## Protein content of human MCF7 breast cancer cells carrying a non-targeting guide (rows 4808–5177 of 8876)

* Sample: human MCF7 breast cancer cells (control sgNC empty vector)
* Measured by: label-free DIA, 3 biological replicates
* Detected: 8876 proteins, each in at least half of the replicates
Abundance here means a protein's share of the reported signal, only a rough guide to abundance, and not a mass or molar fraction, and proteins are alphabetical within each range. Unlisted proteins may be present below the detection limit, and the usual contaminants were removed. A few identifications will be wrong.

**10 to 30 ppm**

| gene | accession |
| --- | --- |
| ABCB10 | Q9NRK6 |
| ABHD5 | Q8WTS1 |
| ADO | Q96SZ5 |
| ADSS1 | Q8N142 |
| AGAP1 | Q9UPQ3 |
| AGO1 | Q9UL18 |
| AMACR | Q9UHK6 |
| AMDHD2 | Q9Y303 |
| AMFR | Q9UKV5 |
| ANAPC5 | Q9UJX4 |
| ANKRD11 | Q6UB99 |
| ANO6 | Q4KMQ2 |
| ARB2A | Q8WUF8 |
| ARMH3 | Q5T2E6 |
| ARVCF | O00192 |
| ATAD2B | Q9ULI0 |
| ATF2 | P15336 |
| ATXN3 | P54252 |
| B3GNT3 | Q9Y2A9 |
| BCL9 | O00512 |
| BIRC6 | Q9NR09 |
| BLOC1S2 | Q6QNY1 |
| BLTP2 | Q14667 |
| BMP7 | P18075 |
| BOD1 | Q96IK1 |
| BRAP | Q7Z569 |
| BRD8 | Q9H0E9 |
| BRIP1 | Q9BX63 |
| BRPF1 | P55201 |
| BSDC1 | Q9NW68 |
| C11orf68 | Q9H3H3 |
| CABLES1 | Q8TDN4 |
| CACNA2D1 | P54289 |
| CASKIN2 | Q8WXE0 |
| CBX2 | Q14781 |
| CCDC127 | Q96BQ5 |
| CCDC144A | A2RUR9 |
| CCDC71L | Q8N9Z2 |
| CCDC90B | Q9GZT6 |
| CCND3 | P30281 |
| CCNK | O75909 |
| CD151 | P48509 |
| CDC45 | O75419 |
| CDKN1A | P38936 |
| CDR2 | Q01850 |
| CDV3 | Q9UKY7 |
| CELF3 | Q5SZQ8 |
| CELSR1 | Q9NYQ6 |
| CENPF | P49454 |
| CENPX | A8MT69 |
| CEP170B | Q9Y4F5 |
| CEP250 | Q9BV73 |
| CEPT1 | Q9Y6K0 |
| CFAP298 | P57076 |
| CISD3 | P0C7P0 |
| CLEC16A | Q2KHT3 |
| CLIP2 | Q9UDT6 |
| CMSS1 | Q9BQ75 |
| CNOT6 | Q9ULM6 |
| CNOT9 | Q92600 |
| COA1 | Q9GZY4 |
| COL18A1 | P39060 |
| COMMD7 | Q86VX2 |
| COQ10B | Q9H8M1 |
| CORO1A | P31146 |
| COTL1 | Q14019 |
| COX5A | P20674 |
| CPOX | P36551 |
| CRLF3 | Q8IUI8 |
| CSRP2 | Q16527 |
| CTSH | P09668 |
| CTXN1 | P60606 |
| CUSTOS | Q96C57 |
| CYFIP2 | Q96F07 |
| DDX43 | Q9NXZ2 |
| DDX55 | Q8NHQ9 |
| DIPK2A | Q8NDZ4 |
| DNAJC5 | Q9H3Z4 |
| DOCK5 | Q9H7D0 |
| DPM3 | Q9P2X0 |
| DR1 | Q01658 |
| DST | Q03001 |
| EIF1AY/EIF1AX | O14602 |
| ELP2 | Q6IA86 |
| ENTPD6 | O75354 |
| EP400 | Q96L91 |
| EPB41 | P11171 |
| EPN3 | Q9H201 |
| ERC1 | Q8IUD2 |
| ERCC3 | P19447 |
| ERCC6 | Q03468 |
| EXOC6B | Q9Y2D4 |
| FADD | Q13158 |
| FASTKD5 | Q7L8L6 |
| FBRSL1 | Q9HCM7 |
| FCHO2 | Q0JRZ9 |
| FHIP2B | Q86V87 |
| FHIT | P49789 |
| FHL1 | Q13642 |
| FNBP1 | Q96RU3 |
| FNBP1L | Q5T0N5 |
| FRRS1 | Q6ZNA5 |
| FSD1 | Q9BTV5 |
| GAB1 | Q13480 |
| GAL | P22466 |
| GFPT2 | O94808 |
| GGPS1 | O95749 |
| GGT1 | P19440 |
| GIT1 | Q9Y2X7 |
| GIT2 | Q14161 |
| GLRX | P35754 |
| GOLGA1 | Q92805 |
| GORASP1 | Q9BQQ3 |
| GPAT4 | Q86UL3 |
| GPATCH8 | Q9UKJ3 |
| GRAMD1A | Q96CP6 |
| GRHL1 | Q9NZI5 |
| GSTM4 | Q03013 |
| GSTT1 | P30711 |
| GTF2E2 | P29084 |
| GTF2H5 | Q6ZYL4 |
| GTF2IRD1 | Q9UHL9 |
| GTSE1 | Q9NYZ3 |
| H3C1/H3-3A/H3-4/… | P68431 |
| HCFC2 | Q9Y5Z7 |
| HDAC6 | Q9UBN7 |
| HELZ | P42694 |
| HERC1 | Q15751 |
| HERPUD1 | Q15011 |
| HGFAC | Q04756 |
| HINT3 | Q9NQE9 |
| HLA-E | P13747 |
| HNRNPA3 | P51991 |
| HSPG2 | P98160 |
| IFIT5 | Q13325 |
| IFT52 | Q9Y366 |
| INO80E | Q8NBZ0 |
| INTS15 | Q96N11 |
| INTS2 | Q9H0H0 |
| INTS6 | Q9UL03 |
| INTS7 | Q9NVH2 |
| IPO13 | O94829 |
| IPO8 | O15397 |
| ISG20L2 | Q9H9L3 |
| ITPKC | Q96DU7 |
| ITSN1 | Q15811 |
| KAT2A | Q92830 |
| KAT8 | Q9H7Z6 |
| KCNH2 | Q12809 |
| KCTD17 | Q8N5Z5 |
| KDSR | Q06136 |
| KHDC4 | Q7Z7F0 |
| KIAA1671 | Q9BY89 |
| KIF15 | Q9NS87 |
| KIF22 | Q14807 |
| KYAT1 | Q16773 |
| LACTB2 | Q53H82 |
| LAMA5 | O15230 |
| LDAF1 | Q96B96 |
| LGALS8 | O00214 |
| LGMN | Q99538 |
| LIMD1 | Q9UGP4 |
| LIN7A | O14910 |
| LOC401309 | A4D110 |
| LRCH3 | Q96II8 |
| LRRC57 | Q8N9N7 |
| LZIC | Q8WZA0 |
| MADD | Q8WXG6 |
| MAN2A2 | P49641 |
| MAP2K7 | O14733 |
| MAP3K2 | Q9Y2U5 |
| MARVELD2 | Q8N4S9 |
| MBLAC2 | Q68D91 |
| MED10 | Q9BTT4 |
| MED13 | Q9UHV7 |
| MEF2D | Q14814 |
| MELTF | P08582 |
| METTL15 | A6NJ78 |
| MFN1 | Q8IWA4 |
| MFN2 | O95140 |
| MFSD6 | Q6ZSS7 |
| MGRN1 | O60291 |
| MIS18BP1 | Q6P0N0 |
| MIX23 | Q4VC31 |
| MMP15 | P51511 |
| MNAT1 | P51948 |
| MPP2 | Q14168 |
| MPRIP | Q6WCQ1 |
| MPV17L2 | Q567V2 |
| MRGBP | Q9NV56 |
| MRM1 | Q6IN84 |
| MRPS24 | Q96EL2 |
| MRTFA | Q969V6 |
| MST133 | Q7Z2R5 |
| MT-CO1 | P00395 |
| MTG1 | Q9BT17 |
| MTPAP | Q9NVV4 |
| MUC5B | Q9HC84 |
| MYD88 | Q99836 |
| MYO1E | Q12965 |
| NAA16 | Q6N069 |
| NAA25 | Q14CX7 |
| NAAA | Q02083 |
| NADSYN1 | Q6IA69 |
| NAT1 | P18440 |
| NDUFAF6 | Q330K2 |
| NEBL | O76041 |
| NFKB1 | P19838 |
| NFKBIB | Q15653 |
| NFXL1 | Q6ZNB6 |
| NOL7 | Q9UMY1 |
| NR2C2AP | Q86WQ0 |
| NR2F2 | P24468 |
| NSMCE3 | Q96MG7 |
| NUDT19 | A8MXV4 |
| OTUD6B | Q8N6M0 |
| OTULIN | Q96BN8 |
| PALS2 | Q9NZW5 |
| PANK2 | Q9BZ23 |
| PARP14 | Q460N5 |
| PARVB | Q9HBI1 |
| PATL1 | Q86TB9 |
| PCGF1 | Q9BSM1 |
| PDP1 | Q9P0J1 |
| PGAP1 | Q75T13 |
| PGGT1B | P53609 |
| PHAF1 | Q9BSU1 |
| PHF12 | Q96QT6 |
| PHF2 | O75151 |
| PHKA2 | P46019 |
| PINX1 | Q96BK5 |
| PKP1 | Q13835 |
| PLA2G15 | Q8NCC3 |
| PMS2 | P54278 |
| PMVK | Q15126 |
| PNISR | Q8TF01 |
| POLB | P06746 |
| POLR3H | Q9Y535 |
| PPIP5K2 | O43314 |
| PPP1R14B | Q96C90 |
| PPP1R18 | Q6NYC8 |
| PPP1R21 | Q6ZMI0 |
| PRDM15 | P57071 |
| PRKAB2 | O43741 |
| PROSER2 | Q86WR7 |
| PRPF40B | Q6NWY9 |
| PSMC3IP | Q9P2W1 |
| PTDSS2 | Q9BVG9 |
| PTPN12 | Q05209 |
| PTPN13 | Q12923 |
| PTPRK | Q15262 |
| R3HDM2 | Q9Y2K5 |
| RAB3B | P20337 |
| RAB43 | Q86YS6 |
| RAB4A | P20338 |
| RAB6B | Q9NRW1 |
| RASA4 | O43374 |
| RBFOX2 | O43251 |
| RBSN | Q9H1K0 |
| RCOR2 | Q8IZ40 |
| RERE | Q9P2R6 |
| RHBDD1 | Q8TEB9 |
| RIPOR1 | Q6ZS17 |
| RMC1 | Q96DM3 |
| RNF123 | Q5XPI4 |
| RNF126 | Q9BV68 |
| RNF5 | Q99942 |
| RNF7 | Q9UBF6 |
| RPP30 | P78346 |
| RPS26 | P62854 |
| RSBN1L | Q6PCB5 |
| RTN4 | Q9NQC3 |
| SAC3D1 | A6NKF1 |
| SASS6 | Q6UVJ0 |
| SCAP | Q12770 |
| SCRN3 | Q0VDG4 |
| SEC14L1 | Q92503 |
| SEC14L2 | O76054 |
| SEC22A | Q96IW7 |
| SEZ6L2 | Q6UXD5 |
| SFT2D3 | Q587I9 |
| SFXN5 | Q8TD22 |
| SHKBP1 | Q8TBC3 |
| SLC25A30 | Q5SVS4 |
| SLC52A2 | Q9HAB3 |
| SLC6A9 | P48067 |
| SMAD4 | Q13485 |
| SMIM1 | B2RUZ4 |
| SMPDL3B | Q92485 |
| SMTN | P53814 |
| SNIP1 | Q8TAD8 |
| SNX4 | O95219 |
| SOX13 | Q9UN79 |
| SPTY2D1 | Q68D10 |
| SRCIN1 | Q9C0H9 |
| SS18 | Q15532 |
| ST14 | Q9Y5Y6 |
| STAG2 | Q8N3U4 |
| STARD3NL | O95772 |
| STAT2 | P52630 |
| STX18 | Q9P2W9 |
| SUPT7L | O94864 |
| SURF1 | Q15526 |
| SVIP | Q8NHG7 |
| SYNE4 | Q8N205 |
| TADA1 | Q96BN2 |
| TAF1 | P21675 |
| TAOK2 | Q9UL54 |
| TBC1D17 | Q9HA65 |
| TBC1D2B | Q9UPU7 |
| TCEAL1 | Q15170 |
| TFAP2A | P05549 |
| TFPT | P0C1Z6 |
| TIMELESS | Q9UNS1 |
| TLK2 | Q86UE8 |
| TMEM109 | Q9BVC6 |
| TMEM11 | P17152 |
| TMEM168 | Q9H0V1 |
| TMEM237 | Q96Q45 |
| TMEM259 | Q4ZIN3 |
| TMEM30B | Q3MIR4 |
| TMPRSS2 | O15393 |
| TNFRSF18 | Q9Y5U5 |
| TOP3B | O95985 |
| TOR1AIP2 | Q8NFQ8 |
| TPBG | Q13641 |
| TSPYL5 | Q86VY4 |
| TSR2 | Q969E8 |
| TTC39A | Q5SRH9 |
| TUBB2B | Q9BVA1 |
| TUBB3 | Q13509 |
| TWNK | Q96RR1 |
| TYSND1 | Q2T9J0 |
| TYW1 | Q9NV66 |
| UBAP1 | Q9NZ09 |
| UBN2 | Q6ZU65 |
| UBP1 | Q9NZI7 |
| UBXN6 | Q9BZV1 |
| UIMC1 | Q96RL1 |
| ULK3 | Q6PHR2 |
| UNC13D | Q70J99 |
| UQCR10 | Q9UDW1 |
| USE1 | Q9NZ43 |
| USP34 | Q70CQ2 |
| USP36 | Q9P275 |
| USP38 | Q8NB14 |
| UVRAG | Q9P2Y5 |
| VAC14 | Q08AM6 |
| VPS37A | Q8NEZ2 |
| VPS8 | Q8N3P4 |
| VTI1A | Q96AJ9 |
| WARS2 | Q9UGM6 |
| WBP4 | O75554 |
| WDR48 | Q8TAF3 |
| WDR59 | Q6PJI9 |
| WDR6 | Q9NNW5 |
| WFS1 | O76024 |
| XPO6 | Q96QU8 |
| XYLB | O75191 |
| ZC2HC1A | Q96GY0 |
| ZC3H12A | Q5D1E8 |
| ZCCHC2 | Q9C0B9 |
| ZDHHC5 | Q9C0B5 |
| ZMYND11 | Q15326 |
| ZNF146 | Q15072 |
| ZNF316 | A6NFI3 |
| ZNF384 | Q8TF68 |
| ZNF609 | O15014 |
| ZNF738 | Q8NE65 |
| ZNFX1 | Q9P2E3 |